# TG 18:0_33:0

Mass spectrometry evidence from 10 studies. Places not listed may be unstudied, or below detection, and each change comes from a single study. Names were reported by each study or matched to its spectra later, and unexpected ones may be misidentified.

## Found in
• blood plasma (Homo sapiens); 3 studies
• blood serum (Homo sapiens); 1 study
• adipose stem cells (Homo sapiens); 1 study
• umbilical cord blood plasma (Homo sapiens); 1 study
• T-47D cells (Homo sapiens); 1 study
• A549 cells (Homo sapiens); 1 study
• bone marrow-derived macrophages (Mus musculus); 1 study
• liver (Mus musculus); 1 study

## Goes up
• acetylated LDL preload vs untreated — bone marrow-derived macrophages from male C57BL/6J mice — 6.6x (n=4)
• TLR2 ligand (48 h) vs untreated — bone marrow-derived macrophages from male C57BL/6J mice — 2.6x (n=4)
• TLR3 ligand (48 h) vs untreated — bone marrow-derived macrophages from male C57BL/6J mice — 21x (n=4)
• TLR4 ligand (48 h) vs untreated — bone marrow-derived macrophages from male C57BL/6J mice — 42x (n=4); this study has 4 more such comparisons
• TLR3 ligand (24 h) vs untreated — bone marrow-derived macrophages differentiated in culture from C57BL/6J mice — 2.3x (n=4)
• TLR4 ligand (24 h) vs untreated — bone marrow-derived macrophages differentiated in culture from C57BL/6J mice — 3.7x (n=4)
• TLR9 ligand (24 h) vs untreated — bone marrow-derived macrophages differentiated in culture from C57BL/6J mice — 1.5x (n=4)
• TLR2 ligand (48 h) vs untreated — bone marrow-derived macrophages differentiated in culture from C57BL/6J mice — 4.3x (n=4); this study has 4 more such comparisons
• TLR2 ligand (48 h) vs untreated, wild type — bone marrow-derived macrophages from C57BL/6J mice — 5.7x (n=4)
• TLR3 ligand (48 h) vs untreated, wild type — bone marrow-derived macrophages from C57BL/6J mice — 12x (n=3)
• TLR4 ligand (48 h) vs untreated, wild type — bone marrow-derived macrophages from C57BL/6J mice — 33x (n=4)
• TLR2 ligand (48 h) vs untreated, TRIF knockout — bone marrow-derived macrophages from C57BL/6J mice — 4.1x (n=4); this study has 2 more such comparisons
• TLR2 ligand (48 h) vs untreated — bone marrow-derived macrophages from C57BL/6J mice — 5x (n=4)
• TLR3 ligand (48 h) vs untreated — bone marrow-derived macrophages from C57BL/6J mice — 23x (n=4)
• TLR4 ligand (48 h) vs untreated — bone marrow-derived macrophages from C57BL/6J mice — 30x (n=4)
• TLR7 ligand (48 h) vs untreated — bone marrow-derived macrophages from C57BL/6J mice — 26x (n=4); this study has 2 more such comparisons
• interferon-beta vs untreated — bone marrow-derived macrophages from C57BL/6J mice, wild-type — 3x (n=4)
• interferon-gamma vs untreated — bone marrow-derived macrophages from C57BL/6J mice, wild-type — 2x (n=4)
• TLR3 ligand vs untreated — bone marrow-derived macrophages from C57BL/6J mice, wild-type — 12x (n=4)
• TLR4 ligand vs untreated — bone marrow-derived macrophages from C57BL/6J mice, wild-type — 24x (n=4); this study has 4 more such comparisons
• giredestrant (1 nM, 7 days) vs DMSO — human MCF-7 breast cancer cells — 1.8x (n=4)
• palbociclib (200 nM, 7 days) vs DMSO — human MCF-7 breast cancer cells — 1.6x (n=4)
• giredestrant plus palbociclib (7 days) vs DMSO — human MCF-7 breast cancer cells — 3.7x (n=4)

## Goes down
• doxycycline vs no doxycycline, luciferase construct — human A549 lung cancer cells with doxycycline-inducible NRF2 shRNA and rescue construct — 2.3x (n=4)